Title: DCXR, Dicarbonyl and L-xylulose reductase in Chlorocebus sabaeus

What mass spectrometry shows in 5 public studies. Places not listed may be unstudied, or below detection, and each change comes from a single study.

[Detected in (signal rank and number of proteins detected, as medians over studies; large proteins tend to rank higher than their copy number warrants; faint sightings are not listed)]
Vero E6 cells (Chlorocebus sabaeus with Severe acute respiratory syndrome coronavirus 2)  no. 890 of 4300 (4 studies, 630 to 2000)
Vero E6 cells  no. 1300 of 5100 (2 studies, 500 to 2100)
COS-7 cells  no. 2200 of 7900 (1 study)